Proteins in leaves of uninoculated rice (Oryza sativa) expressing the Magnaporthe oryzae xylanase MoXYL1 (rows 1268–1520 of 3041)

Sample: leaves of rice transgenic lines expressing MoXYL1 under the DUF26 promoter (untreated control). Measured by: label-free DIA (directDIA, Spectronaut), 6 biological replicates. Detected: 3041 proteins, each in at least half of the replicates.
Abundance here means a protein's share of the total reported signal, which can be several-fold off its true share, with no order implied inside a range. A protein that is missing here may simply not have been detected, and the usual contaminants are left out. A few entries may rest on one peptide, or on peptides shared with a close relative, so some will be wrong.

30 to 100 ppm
4CLL5 (4-coumarate--CoA ligase-like 5); ABCG42 (ABC transporter G family member 42); ABCG53 (ABC transporter G family member 53); ADF4 (Actin-depolymerizing factor 4); ADK-A (Adenylate kinase 3); AGO4A (Protein argonaute 4A); AGPS1 (Glucose-1-phosphate adenylyltransferase small subunit 1, chloroplastic/amyloplastic); BC1 (COBRA-like protein 5); BGLU26 (Beta-glucosidase 26); BGLU6 (Beta-glucosidase 6); CAM1-1 (Calmodulin-1); CARM1 (Probable histone-arginine methyltransferase CARM1); CESA7 (Cellulose synthase A catalytic subunit 7 [UDP-forming]); CIGR2 (Chitin-inducible gibberellin-responsive protein 2); CM-LOX1 (Lipoxygenase 7, chloroplastic); CPK13 (Calcium-dependent protein kinase 13); CPK28 (Calcium-dependent protein kinase 28); CPK8 (Calcium-dependent protein kinase 8); CYP74A2 (Allene oxide synthase 2); DAD1 (Dolichyl-diphosphooligosaccharide--protein glycosyltransferase subunit DAD1); EXLA1 (Expansin-like A1); EXPB6 (Expansin-B6); GATA17 (GATA transcription factor 17); GDH3 (Glutamate dehydrogenase 3, mitochondrial); GER7 (Germin-like protein 3-7); GH3.5 (Jasmonoyl--L-amino acid synthetase GH3.5).
GRXS10 (Monothiol glutaredoxin-S10); GYRA (Probable DNA gyrase subunit A, chloroplastic/mitochondrial); GYRB (DNA gyrase subunit B, chloroplastic/mitochondrial); HCT1 (Hydroxycinnamoyltransferase 1); HSFB2C (Heat stress transcription factor B-2c); IRL7 (Plant intracellular Ras-group-related LRR protein 7); LOC_Os03g01420 (Expressed protein); LOC_Os03g02030 (Folylpolyglutamate synthase); LOC_Os03g02610 (Glycosyl hydrolases family 16 protein, expressed); LOC_Os03g03610 (1,3-beta-glucan synthase); LOC_Os03g04250 (glutathione transferase); LOC_Os03g07080 (poly(A)-specific ribonuclease); LOC_Os03g08430 (SacIy domain containing protein, expressed); LOC_Os03g08860 (FH protein interacting protein FIP1, putative, expressed); LOC_Os03g10120 (COP9 signalosome complex subunit 4); LOC_Os03g11120 (methionine--tRNA ligase); LOC_Os03g11220 (Expressed protein); LOC_Os03g11960 (Superoxide dismutase [Cu-Zn]); LOC_Os03g11980 (Beta-hexosaminidase); LOC_Os03g12300 (HEAT repeat family protein, expressed); LOC_Os03g14260 (Sec7 domain containing protein, expressed); LOC_Os03g15950 (phosphopyruvate hydratase); LOC_Os03g16210 (Os03g0268900 protein); LOC_Os03g16800 (Clathrin assembly protein, putative, expressed); LOC_Os03g17010 (RNA and export factor-binding protein, putative, expressed); LOC_Os03g17260 (Expressed protein).
LOC_Os03g17740 (Os03g0286300 protein); LOC_Os03g18370 (Os03g0294800 protein); LOC_Os03g19400 (Expressed protein); LOC_Os03g19690 (Expressed protein); LOC_Os03g20420 (non-reducing end alpha-L-arabinofuranosidase); LOC_Os03g21080 (Guanine nucleotide exchange factor, putative, expressed); LOC_Os03g21230 (non-specific serine/threonine protein kinase); LOC_Os03g21690 (Lung seven transmembrane receptor family protein, expressed); LOC_Os03g21810 (Insulinase containing protein, expressed); LOC_Os03g22140 (Os03g0340700 protein); LOC_Os03g22690 (Nuclear pore protein); LOC_Os03g23909 (Os03g0355200 protein); LOC_Os03g25450 (H/ACA ribonucleoprotein complex subunit 4, putative, expressed); LOC_Os03g25850 (Expressed protein); LOC_Os03g26960 (Expressed protein); LOC_Os03g29170 (NAD dependent epimerase/dehydratase family protein, expressed); LOC_Os03g30000 (Hexosyltransferase); LOC_Os03g30934 (UDP-N-acetylglucosamine transferase subunit ALG14); LOC_Os03g31570 (Os03g0430000 protein); LOC_Os03g32630 (ABC transporter family protein, expressed); LOC_Os03g40550 (PfkB-type carbohydrate kinase family protein, putative, expressed); LOC_Os03g42750 (Roothairless 1, putative, expressed); LOC_Os03g42900 (KH domain containing protein, expressed); LOC_Os03g42950 (Retrotransposon protein, putative, Ty3-gypsy subclass); LOC_Os03g43760 (non-specific serine/threonine protein kinase); LOC_Os03g43850 (DNA repair protein recA, chloroplast, putative, expressed).
LOC_Os03g48850 (valine--tRNA ligase); LOC_Os03g49720 (Plastid-lipid associated protein PAP, putative, expressed); LOC_Os03g50080 (peptidylprolyl isomerase); LOC_Os03g50320 (1-phosphatidylinositol 4-kinase); LOC_Os03g50450 (Atypical receptor-like kinase MARK, putative, expressed); LOC_Os03g51000 (3,4-dihydroxy-2-butanone kinase, putative, expressed); LOC_Os03g51140 (HEAT repeat family protein, expressed); LOC_Os03g52040 (Os03g0730400 protein); LOC_Os03g52594 (NOT2/NOT3/NOT5 family protein, expressed); LOC_Os03g53310 (Emp24/gp25L/p24 family protein, expressed); LOC_Os03g53360 (Transferase family protein, expressed); LOC_Os03g53530 (tRNA (guanine-N(7)-)-methyltransferase non-catalytic subunit); LOC_Os03g53720 (non-specific serine/threonine protein kinase); LOC_Os03g55240 (Cytochrome P450 family protein, expressed); LOC_Os03g58110 (non-specific serine/threonine protein kinase); LOC_Os03g58130 (Os03g0795500 protein); LOC_Os03g58410 (PRA1 family protein); LOC_Os03g60130 (Transcription elongation factor); LOC_Os03g60939 (Dolichol-phosphate mannosyltransferase subunit 1); LOC_Os03g61130 (Os03g0826600 protein); LOC_Os03g61740 (Sex determination protein tasselseed 2, putative, expressed); LOC_Os03g61800 (Glycoside hydrolase family 28 protein, putative, expressed); LOC_Os03g61890 (AIG1 family protein, expressed); LOC_Os03g62020 (Harpin-induced protein 1 containing protein); LOC_Os03g62790 (Pirin, putative, expressed); LOC_Os03g63290 (Os03g0850000 protein).
LOC_Os03g63430 (Os03g0851300 protein); LOC_Os03g63480 (Ankyrin repeat domain protein 2, putative, expressed); LOC_Os03g63590 (Cleavage and polyadenylation specificity factor, 73 kDa subunit, putative, expressed); LOC_Os03g64140 (Expressed protein); LOC_Os10g02240 (POT family protein, expressed); LOC_Os10g05730 (Armadillo/beta-catenin-like repeat family protein, expressed); LOC_Os10g07200 (Hsp20/alpha crystallin family protein, expressed); LOC_Os10g10170 (Pentatricopeptide, putative, expressed); LOC_Os10g10180 (CMV 1a interacting protein 1, putative, expressed); LOC_Os10g11260 (Os10g0190000 protein); LOC_Os10g17454 (Os10g0321700 protein); LOC_Os10g17489 (Glycosyltransferase); LOC_Os10g18220 (Mevalonate kinase); LOC_Os10g22950 (Anther ethylene-upregulated protein ER1, putative, expressed); LOC_Os10g27230 (poly(A)-specific ribonuclease); LOC_Os10g32540 (SAP domain containing protein, expressed); LOC_Os10g34180 (Nascent polypeptide-associated complex subunit beta); LOC_Os10g34380 (FF domain containing protein, expressed); LOC_Os10g34930 (Os10g0491000 protein); LOC_Os10g35540 (Hydrolase, alpha/beta fold family protein, expressed); LOC_Os10g35810 (Os10g0502000 protein); LOC_Os10g35940 (Folylpolyglutamate synthase); LOC_Os10g36390 (Multi-copper oxidase type I family protein, putative); LOC_Os10g37220 (Uncharacterized protein); LOC_Os10g37480 (Protein kinase domain containing protein, expressed); LOC_Os10g38970 (Expressed protein).
LOC_Os10g39010 (Os10g0534500 protein); LOC_Os10g39030 (Associated with HOX family protein, expressed); LOC_Os10g41340 (Os10g0563000 protein); LOC_Os10g41380 (Expressed protein); LOC_Os10g41710 (Chloroplast chaperonin 10, putative, expressed); LOC_Os10g41820 (Dynamin-related protein 1C, putative, expressed); LOC_Os11g02610 (RPT2, putative, expressed); LOC_Os11g03050 (ethanolamine-phosphate cytidylyltransferase); LOC_Os11g04650 (Uncharacterized protein); LOC_Os11g07680 (Dirigent protein); LOC_Os11g10060 (Os11g0207000 protein); LOC_Os11g10980 (Pyruvate kinase); LOC_Os11g11960 (NBS-LRR type disease resistance protein, putative, expressed); LOC_Os11g13670 (Expressed protein); LOC_Os11g14300 (La domain-containing protein, putative, expressed); LOC_Os11g16370 (Uridine kinase); LOC_Os11g16550 (GUN4, putative); LOC_Os11g17970 (Os11g0282800 protein); LOC_Os11g19810 (PWWP domain, putative); LOC_Os11g29120 (O-fucosyltransferase family protein); LOC_Os11g36430 (RING-type E3 ubiquitin transferase); LOC_Os11g36470 (ubiquitinyl hydrolase 1); LOC_Os11g37070 (Expressed protein); LOC_Os11g40100 (Os11g0615200 protein); LOC_Os11g40510 (Os11g0620100 protein); LOC_Os11g41160 (phosphoserine phosphatase).
LOC_Os11g41890 (Os11g0637700 protein); LOC_Os11g45050 (NB-ARC domain containing protein, expressed); LOC_Os11g45990 (Os11g0687100 protein); LOC_Os12g03540 (Expressed protein); LOC_Os12g06220 (Harpin-induced protein 1 containing protein, expressed); LOC_Os12g06520 (BZIP transcriptional activator RSG, putative, expressed); LOC_Os12g07020 (5-formyltetrahydrofolate cyclo-ligase family protein, putative, expressed); LOC_Os12g07450 (Os12g0172500 protein); LOC_Os12g07500 (Expressed protein); LOC_Os12g07670 (Transmembrane 9 superfamily member); LOC_Os12g08260 (3-methyl-2-oxobutanoate dehydrogenase (2-methylpropanoyl-transferring)); LOC_Os12g31460 (DnaJ domain containing protein, expressed); LOC_Os12g32940 (Os12g0514000 protein); LOC_Os12g35360 (Os12g0538900 protein); LOC_Os12g37910 (GDSL-like Lipase/Acylhydrolase family protein, expressed); LOC_Os12g40490 (LIM domain-containing protein, putative, expressed); LOC_Os12g41220 (Os12g0605400 protein); LYP6 (LysM domain-containing GPI-anchored protein LYP6); MTK1 (Methylthioribose kinase 1); ndhM (NAD(P)H-quinone oxidoreductase subunit M, chloroplastic); NMCP1B (Nuclear matrix constituent protein 1b); Os01g0197200 (DEAD-box ATP-dependent RNA helicase 20); Os01g0233000 (Salt stress root protein RS1); Os01g0281400 (Coatomer subunit beta-2); Os01g0502700 (Probable histone H2A.5); Os01g0549400 (DEAD-box ATP-dependent RNA helicase 40).
Os01g0969100 (UDP-D-apiose/UDP-D-xylose synthase); Os02g0104700 (Putative nitric oxide synthase); Os02g0194200 (Zinc finger CCCH domain-containing protein 14); Os02g0219200 (Beta-galactosidase 4); Os02g0471500 (Probable protein phosphatase 2C 14); Os02g0576700 (NAP1-related protein 2); Os02g0672600 (Probable N(6)-adenosine-methyltransferase MT-A70-like); Os02g0714600 (Ribose-phosphate pyrophosphokinase 4); Os03g0179900 (Probable lipoxygenase 6); Os03g0700400 (Putative linoleate 9S-lipoxygenase 3); Os03g0767500 (Thioredoxin-like protein HCF164, chloroplastic); Os04g0452000 (Probable protein phosphatase 2C 41); Os04g0620700 (Nucleolin 2); Os04g0679100 (Clathrin light chain 1); Os05g0361200 (Ferrochelatase-2, chloroplastic); Os05g0567100 (Aspartic proteinase oryzasin-1); Os05g0567300 (GTPase ERA-like, chloroplastic); Os06g0115400 (Superoxide dismutase [Fe] 1, chloroplastic); Os06g0651600 (Probable protein phosphatase 2C 58); Os06g0731800 (Clathrin light chain 2); Os07g0147900 (Ferredoxin--NADP reductase, embryo isozyme, chloroplastic); Os07g0167100 (Glutamine-dependent NAD(+) synthetase); Os07g0549700 (Probable V-type proton ATPase subunit H); Os07g0608400 (PHD finger protein ALFIN-LIKE 9); Os07g0682400 (Zinc finger CCCH domain-containing protein 53); Os08g0117200 (Small ribosomal subunit protein uS15z).
Os08g0528500/Os11g0472500 (GDT1-like protein 4); Os09g0345700 (Probable NADH kinase); Os09g0533400 (Lon protease homolog 2, peroxisomal); Os09g0556500 (Cysteine--tRNA ligase CPS1 homolog, chloroplastic/mitochondrial); Os09g0569400 (Cleavage and polyadenylation specificity factor subunit 2); Os10g0502400 (Glutamyl-tRNA reductase, chloroplastic); Os10g0516300 (Electron transfer flavoprotein-ubiquinone oxidoreductase, mitochondrial); Os12g0192500 (Probable thiamine biosynthetic bifunctional enzyme, chloroplastic); Os12g0628600 (Thaumatin-like protein); Os12g0632700 (Malate dehydrogenase, glyoxysomal); OSK1 (Serine/threonine protein kinase OSK1); OTP51 (Pentatricopeptide repeat-containing protein OTP51, chloroplastic); PANC (Pantoate--beta-alanine ligase); PDIL1-4 (Protein disulfide isomerase-like 1-4); PDIL2-1 (Protein disulfide isomerase-like 2-1); PEX11-1 (Peroxisomal membrane protein 11-1); PEX11-5 (Peroxisomal membrane protein 11-5); PIP1-3 (Aquaporin PIP 1-3); PP2A2 (Serine/threonine-protein phosphatase PP2A-2 catalytic subunit); PYL10 (Abscisic acid receptor PYL10); QS (Quinolinate synthase, chloroplastic); RAC6 (Rac-like GTP-binding protein 6); RFC2 (Replication factor C subunit 2); RFS (Galactinol--sucrose galactosyltransferase); RIC2 (Ras-related protein RIC2); RPN7 (26S proteasome non-ATPase regulatory subunit 6).
RSZP21 (Serine/arginine-rich splicing factor RSZ21); SAPK2 (Serine/threonine-protein kinase SAPK2); SAT1 (Probable serine acetyltransferase 1); SERK4 (LRR receptor kinase SERK2); SLY1 (SEC1 family transport protein SLY1); SPPL4 (Signal peptide peptidase-like 4); SPT16 (FACT complex subunit SPT16); SUS4 (Sucrose synthase 4); SYP121 (Syntaxin-121); SYP132 (Syntaxin-132); TUBG2 (Tubulin gamma-2 chain); UAM3 (UDP-arabinopyranose mutase 3); UGD5 (UDP-glucose 6-dehydrogenase 5); UMPS1 (Uridine 5'-monophosphate synthase); URH1 (Probable uridine nucleosidase 1); UROS (Uroporphyrinogen-III synthase, chloroplastic); XOAT11 (Probable xylan O-acetyltransferase 11); XOAT4/XOAT3 (Xylan O-acetyltransferase 4); YSL13 (Probable metal-nicotianamine transporter YSL13).